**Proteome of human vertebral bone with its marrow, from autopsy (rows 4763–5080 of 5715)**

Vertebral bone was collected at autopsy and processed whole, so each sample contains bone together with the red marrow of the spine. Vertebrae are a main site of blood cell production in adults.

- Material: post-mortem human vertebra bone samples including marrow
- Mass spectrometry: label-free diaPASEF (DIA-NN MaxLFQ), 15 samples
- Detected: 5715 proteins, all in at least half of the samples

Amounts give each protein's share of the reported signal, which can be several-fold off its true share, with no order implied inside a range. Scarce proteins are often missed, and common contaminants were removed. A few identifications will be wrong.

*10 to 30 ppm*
- ACOX3, Peroxisomal acyl-coenzyme A oxidase 3
- ADA, Adenosine deaminase
- ADAM15, Disintegrin and metalloproteinase domain-containing protein 15
- ADPRH, ADP-ribosylhydrolase ARH1
- AFTPH, Aftiphilin
- AGTPBP1, Cytosolic carboxypeptidase 1
- ALCAM, CD166 antigen
- ALG3, Dol-P-Man:Man(5)GlcNAc(2)-PP-Dol alpha-1,3-mannosyltransferase
- ALG8, Dolichyl pyrophosphate Glc1Man9GlcNAc2 alpha-1,3-glucosyltransferase
- ALOX12, Polyunsaturated fatty acid lipoxygenase ALOX12
- AMPD1, AMP deaminase 1
- ANKHD1, Ankyrin repeat and KH domain-containing protein 1
- ARFIP1, Arfaptin-1
- ARID2, AT-rich interactive domain-containing protein 2
- ARIH1, E3 ubiquitin-protein ligase ARIH1
- ARIH2, E3 ubiquitin-protein ligase ARIH2
- ARMCX3, Armadillo repeat-containing X-linked protein 3
- ARRDC1, Arrestin domain-containing protein 1
- ASPSCR1, Tether containing UBX domain for GLUT4
- ATP8B4, Probable phospholipid-transporting ATPase IM
- B3GALT6, Beta-1,3-galactosyltransferase 6
- B3GAT3, Galactosylgalactosylxylosylprotein 3-beta-glucuronosyltransferase 3
- BAK1, Bcl-2 homologous antagonist/killer
- BCKDHB, 2-oxoisovalerate dehydrogenase subunit beta, mitochondrial
- BCL10, B-cell lymphoma/leukemia 10
- BCL2L13, Bcl-2-like protein 13
- BIN3, Bridging integrator 3
- BIRC2, Baculoviral IAP repeat-containing protein 2
- BMP2K, BMP-2-inducible protein kinase
- BRAF, Serine/threonine-protein kinase B-raf
- BRD7, Bromodomain-containing protein 7
- BYSL, Bystin
- CAMK1, Calcium/calmodulin-dependent protein kinase type 1
- CASK, Peripheral plasma membrane protein CASK
- CASP4, Caspase-4
- CCDC157, Coiled-coil domain-containing protein 157
- CCDC51, Mitochondrial potassium channel
- CD200R1, Cell surface glycoprotein CD200 receptor 1
- CD300A, CMRF35-like molecule 8
- CDIPT, CDP-diacylglycerol--inositol 3-phosphatidyltransferase
- CDK17, Cyclin-dependent kinase 17
- CDK5RAP2, CDK5 regulatory subunit-associated protein 2
- CEP43, Centrosomal protein 43
- CFAP20, Cilia- and flagella-associated protein 20
- CHAF1B, Chromatin assembly factor 1 subunit B
- CHCHD2, Coiled-coil-helix-coiled-coil-helix domain-containing protein 2
- CHD2, Chromodomain-helicase-DNA-binding protein 2
- CHPF2, Chondroitin sulfate glucuronyltransferase
- CHUK, Inhibitor of nuclear factor kappa-B kinase subunit alpha
- CLASP1, CLIP-associating protein 1
- CLIP1, CAP-Gly domain-containing linker protein 1
- CLN5, Bis(monoacylglycero)phosphate synthase CLN5
- CNNM3, Metal transporter CNNM3
- CPB2, Carboxypeptidase B2
- CRYBB1, Beta-crystallin B1
- CSGALNACT2, Chondroitin sulfate N-acetylgalactosaminyltransferase 2
- CTDSP1, Carboxy-terminal domain RNA polymerase II polypeptide A small phosphatase 1
- CTSW, Cathepsin W
- CTTN, Src substrate cortactin
- CXXC1, CXXC-type zinc finger protein 1
- DAPK2, Death-associated protein kinase 2
- DBN1, Drebrin
- DDX3Y, ATP-dependent RNA helicase DDX3Y
- DDX41, Probable ATP-dependent RNA helicase DDX41
- DDX55, ATP-dependent RNA helicase DDX55
- DENND4C, DENN domain-containing protein 4C
- DHX8, ATP-dependent RNA helicase DHX8
- DICER1, Endoribonuclease Dicer
- DNAJB12, DnaJ homolog subfamily B member 12
- DOCK1, Dedicator of cytokinesis protein 1
- DPAGT1, UDP-N-acetylglucosamine--dolichyl-phosphate N-acetylglucosaminephosphotransferase
- DSTYK, Dual serine/threonine and tyrosine protein kinase
- DYM, Dymeclin
- EEF2K, Eukaryotic elongation factor 2 kinase
- EFEMP1, EGF-containing fibulin-like extracellular matrix protein 1
- EIF2AK4, eIF-2-alpha kinase GCN2
- ELL, RNA polymerase II elongation factor ELL
- EMC4, ER membrane protein complex subunit 4
- EML1, Echinoderm microtubule-associated protein-like 1
- ENG, Endoglin
- EPHX2, Bifunctional epoxide hydrolase 2
- EXOSC9, Exosome complex component RRP45
- F12, Coagulation factor XII
- FAM136A, Protein FAM136A
- FAM91A1, Protein FAM91A1
- FARS2, Phenylalanine--tRNA ligase, mitochondrial
- FCN2, Ficolin-2
- FGD2, FYVE, RhoGEF and PH domain-containing protein 2
- FLCN, Folliculin
- FRG1, Protein FRG1
- FRMD8, FERM domain-containing protein 8
- FYCO1, FYVE and coiled-coil domain-containing protein 1
- GALNT7, N-acetylgalactosaminyltransferase 7
- GAS7, Growth arrest-specific protein 7
- GATC, Glutamyl-tRNA(Gln) amidotransferase subunit C, mitochondrial
- GBP4, Guanylate-binding protein 4
- GBP5, Guanylate-binding protein 5
- GDE1, Glycerophosphodiester phosphodiesterase 1
- GFAP, Glial fibrillary acidic protein
- GK, Glycerol kinase
- GLMN, Glomulin
- GLMP, Glycosylated lysosomal membrane protein
- GNAI1, Guanine nucleotide-binding protein G(i) subunit alpha-1
- GNG7, Guanine nucleotide-binding protein G(I)/G(S)/G(O) subunit gamma-7
- GOPC, Golgi-associated PDZ and coiled-coil motif-containing protein
- GOSR1, Golgi SNAP receptor complex member 1
- GPCPD1, Glycerophosphocholine phosphodiesterase GPCPD1
- GPT, Alanine aminotransferase 1
- GRAMD4, GRAM domain-containing protein 4
- GTPBP2, GTP-binding protein 2
- HAL, Histidine ammonia-lyase
- HAUS4, HAUS augmin-like complex subunit 4
- HAUS5, HAUS augmin-like complex subunit 5
- HAUS8, HAUS augmin-like complex subunit 8
- HEATR3, HEAT repeat-containing protein 3
- HECTD4, Probable E3 ubiquitin-protein ligase HECTD4
- HEMK2, Methyltransferase HEMK2
- HIKESHI, Protein Hikeshi
- HMG20B, SWI/SNF-related matrix-associated actin-dependent regulator of chromatin subfamily E member 1-related
- ICMT, Protein-S-isoprenylcysteine O-methyltransferase
- IFIT5, Interferon-induced protein with tetratricopeptide repeats 5
- IGHV4-4, Immunoglobulin heavy variable 4-4
- INTS6, Integrator complex subunit 6
- IRAK1, Interleukin-1 receptor-associated kinase 1
- ITM2B, Integral membrane protein 2B
- ITPR1, Inositol 1,4,5-trisphosphate-gated calcium channel ITPR1
- ITPRIP, Inositol 1,4,5-trisphosphate receptor-interacting protein
- IVNS1ABP, Influenza virus NS1A-binding protein
- KIF23, Kinesin-like protein KIF23
- KRR1, KRR1 small subunit processome component homolog
- L2HGDH, L-2-hydroxyglutarate dehydrogenase, mitochondrial
- LEMD3, Inner nuclear membrane protein Man1
- LGMN, Legumain
- LPGAT1, Acyl-CoA:lysophosphatidylglycerol acyltransferase 1
- LTB4R, Leukotriene B4 receptor 1
- LY6G6F, Lymphocyte antigen 6 complex locus protein G6f
- MAGED2, Melanoma-associated antigen D2
- MAIP1, m-AAA protease-interacting protein 1, mitochondrial
- MAN2B2, Epididymis-specific alpha-mannosidase
- MAP3K2, Mitogen-activated protein kinase kinase kinase 2
- MAP4, Microtubule-associated protein 4
- MAPKAP1, Target of rapamycin complex 2 subunit MAPKAP1
- MARK2, Serine/threonine-protein kinase MARK2
- MEAK7, MTOR-associated protein MEAK7
- MED22, Mediator of RNA polymerase II transcription subunit 22
- MEN1, Menin
- MFF, Mitochondrial fission factor
- MLF2, Myeloid leukemia factor 2
- MOV10, Helicase MOV-10
- MPIG6B, Megakaryocyte and platelet inhibitory receptor G6b
- MPP7, MAGUK p55 subfamily member 7
- MRPL22, Large ribosomal subunit protein uL22m
- MRPS17, Small ribosomal subunit protein uS17m
- MRPS18A, Large ribosomal subunit protein mL66
- MRPS35, Small ribosomal subunit protein mS35
- MT-ND5, NADH-ubiquinone oxidoreductase chain 5
- MTARC2, Mitochondrial amidoxime reducing component 2
- MTHFD2, Bifunctional methylenetetrahydrofolate dehydrogenase/cyclohydrolase, mitochondrial
- MTHFR, Methylenetetrahydrofolate reductase (NADPH)
- MTMR1, Phosphatidylinositol-3-phosphate phosphatase MTMR1
- MTMR14, Phosphatidylinositol-3,5-bisphosphate 3-phosphatase MTMR14
- MTMR9, Myotubularin-related protein 9
- MTPAP, Poly(A) RNA polymerase, mitochondrial
- MYH1, Myosin-1
- MYH4, Myosin-4
- MYO6, Unconventional myosin-VI
- NACC1, Nucleus accumbens-associated protein 1
- NARS2, Asparaginyl-tRNA synthetase
- NCAM2, Neural cell adhesion molecule 2
- NCAPD3, Condensin-2 complex subunit D3
- NDE1, Nuclear distribution protein nudE homolog 1
- NDRG1, Protein NDRG1
- NDRG2, Protein NDRG2
- NDUFAF4, NADH dehydrogenase [ubiquinone] 1 alpha subcomplex assembly factor 4
- NECTIN1, Nectin-1
- NEDD1, Protein NEDD1
- NF1, Neurofibromin
- NHERF2, Na(+)/H(+) exchange regulatory cofactor NHE-RF2
- NIFK, MKI67 FHA domain-interacting nucleolar phosphoprotein
- NMNAT1, Nicotinamide/nicotinic acid mononucleotide adenylyltransferase 1
- NMRAL1, NmrA-like family domain-containing protein 1
- NOP14, Nucleolar protein 14
- NR3C1, Glucocorticoid receptor
- NRP2, Neuropilin-2
- NTAN1, Protein N-terminal asparagine amidohydrolase
- NUMB, Protein numb homolog
- NUP153, Nuclear pore complex protein Nup153
- NUSAP1, Nucleolar and spindle-associated protein 1
- OARD1, ADP-ribose glycohydrolase OARD1
- ODR4, Protein odr-4 homolog
- ORC5, Origin recognition complex subunit 5
- OSBP2, Oxysterol-binding protein 2
- PAAF1, Proteasomal ATPase-associated factor 1
- PALLD, Palladin
- PALM, Paralemmin-1
- PARG, Poly(ADP-ribose) glycohydrolase
- PCID2, PCI domain-containing protein 2
- PDCL3, Phosducin-like protein 3
- PDE5A, cGMP-specific 3',5'-cyclic phosphodiesterase
- PDLIM2, PDZ and LIM domain protein 2
- PDLIM3, PDZ and LIM domain protein 3
- PEX14, Peroxisomal membrane protein PEX14
- PICK1, PRKCA-binding protein
- PIEZO1, Piezo-type mechanosensitive ion channel component 1
- PIP4P1, Type 1 phosphatidylinositol 4,5-bisphosphate 4-phosphatase
- PIP4P2, Type 2 phosphatidylinositol 4,5-bisphosphate 4-phosphatase
- PLTP, Phospholipid transfer protein
- PMF1, Polyamine-modulated factor 1
- POLR2I, DNA-directed RNA polymerase II subunit RPB9
- POLR2L, DNA-directed RNA polymerases I, II, and III subunit RPABC5
- POMGNT2, Protein O-linked-mannose beta-1,4-N-acetylglucosaminyltransferase 2
- PON2, Serum paraoxonase/arylesterase 2
- PPP3CC, Serine/threonine-protein phosphatase 2B catalytic subunit gamma isoform
- PRKACB, cAMP-dependent protein kinase catalytic subunit beta
- PRKCI, Protein kinase C iota type
- PRKD1, Serine/threonine-protein kinase D1
- PROC, Vitamin K-dependent protein C
- PRR14L, Protein PRR14L
- PRUNE1, Exopolyphosphatase PRUNE1
- PSME4, Proteasome activator complex subunit 4
- PSPH, Phosphoserine phosphatase
- PTDSS1, Phosphatidylserine synthase 1
- PUM2, Pumilio homolog 2
- PUM3, Pumilio homolog 3
- PXK, PX domain-containing protein kinase-like protein
- QSOX2, Sulfhydryl oxidase 2
- R3HCC1, R3H and coiled-coil domain-containing protein 1
- RAB12, Ras-related protein Rab-12
- RABGGTB, Geranylgeranyl transferase type-2 subunit beta
- RASSF5, Ras association domain-containing protein 5
- RBM28, RNA-binding protein 28
- RBM33, RNA-binding protein 33
- RBM34, RNA-binding protein 34
- RCN3, Reticulocalbin-3
- REL, Proto-oncogene c-Rel
- REPS1, RalBP1-associated Eps domain-containing protein 1
- RGS18, Regulator of G-protein signaling 18
- RIGI, Antiviral innate immune response receptor RIG-I
- RINT1, RAD50-interacting protein 1
- RNF113A, E3 ubiquitin-protein ligase RNF113A
- RNF214, RING finger protein 214
- RPF2, Ribosome production factor 2 homolog
- RUNX1, Runt-related transcription factor 1
- SAMD9L, Sterile alpha motif domain-containing protein 9-like
- SCD, Stearoyl-CoA desaturase
- SEPTIN4, Septin-4
- SFSWAP, Splicing factor, suppressor of white-apricot homolog
- SGK3, Serine/threonine-protein kinase Sgk3
- SHCBP1, SHC SH2 domain-binding protein 1
- SHPK, Sedoheptulokinase
- SIDT2, SID1 transmembrane family member 2
- SIL1, Nucleotide exchange factor SIL1
- SIRT3, NAD-dependent protein deacetylase sirtuin-3, mitochondrial
- SLC14A1, Urea transporter 1
- SLC25A40, Mitochondrial glutathione transporter SLC25A40
- SLC30A1, Proton-coupled zinc antiporter SLC30A1
- SLC40A1, Ferroportin
- SLC8A1, Sodium/calcium exchanger 1
- SLX9, Ribosome biogenesis protein SLX9 homolog
- SMARCB1, SWI/SNF-related matrix-associated actin-dependent regulator of chromatin subfamily B member 1
- SMNDC1, Survival of motor neuron-related-splicing factor 30
- SOST, Sclerostin
- SPAG7, Sperm-associated antigen 7
- SPECC1L, Cytospin-A
- SPOUT1, 28S rRNA (uridine-N(3))-methyltransferase
- SPRYD4, SPRY domain-containing protein 4
- SREK1, Splicing regulatory glutamine/lysine-rich protein 1
- STARD5, StAR-related lipid transfer protein 5
- STK38L, Serine/threonine-protein kinase 38-like
- STX16, Syntaxin-16
- SUPV3L1, ATP-dependent RNA helicase SUPV3L1, mitochondrial
- SYNRG, Synergin gamma
- TAF2, Transcription initiation factor TFIID subunit 2
- TAOK1, Serine/threonine-protein kinase TAO1
- TBC1D22B, TBC1 domain family member 22B
- TBRG4, FAST kinase domain-containing protein 4
- TENT5C, Terminal nucleotidyltransferase 5C
- TFCP2, Alpha-globin transcription factor CP2
- TFR2, Transferrin receptor protein 2
- TGFB1I1, Transforming growth factor beta-1-induced transcript 1 protein
- THAP11, THAP domain-containing protein 11
- TIMM29, Mitochondrial import inner membrane translocase subunit Tim29
- TIMM9, Mitochondrial import inner membrane translocase subunit Tim9
- TIMP3, Metalloproteinase inhibitor 3
- TLR2, Toll-like receptor 2
- TMED3, Transmembrane emp24 domain-containing protein 3
- TMEM160, Transmembrane protein 160
- TMPPE, Transmembrane protein with metallophosphoesterase domain
- TOMM34, Mitochondrial import receptor subunit TOM34
- TOMM6, Mitochondrial import receptor subunit TOM6 homolog
- TOR1AIP2, Torsin-1A-interacting protein 2
- TRAF6, TNF receptor-associated factor 6
- TREML1, Trem-like transcript 1 protein
- TRIM24, Transcription intermediary factor 1-alpha
- TRIM26, Tripartite motif-containing protein 26
- TRIM5, Tripartite motif-containing protein 5
- TSR1, Pre-rRNA-processing protein TSR1 homolog
- TTPAL, Alpha-tocopherol transfer protein-like
- TXNIP, Thioredoxin-interacting protein
- UBE2F, NEDD8-conjugating enzyme UBE2F
- UBE2J1, Ubiquitin-conjugating enzyme E2 J1
- UCHL1, Ubiquitin carboxyl-terminal hydrolase isozyme L1
- UCK2, Uridine-cytidine kinase 2
- UFSP2, Ufm1-specific protease 2
- UPP1, Uridine phosphorylase 1
- UQCC1, Ubiquinol-cytochrome c reductase complex assembly factor 1
- UTP4, U3 small nucleolar RNA-associated protein 4 homolog
- VPS37A, Vacuolar protein sorting-associated protein 37A
- VPS50, Syndetin
- WDFY4, WD repeat- and FYVE domain-containing protein 4
- WDR17, WD repeat-containing protein 17
- WDR3, WD repeat-containing protein 3
- XPO4, Exportin-4
- ZC3H14, Zinc finger CCCH domain-containing protein 14
- ZDHHC20, Palmitoyltransferase ZDHHC20
- ZER1, Protein zer-1 homolog
- ZMYM2, Zinc finger MYM-type protein 2
- ZSWIM8, Zinc finger SWIM domain-containing protein 8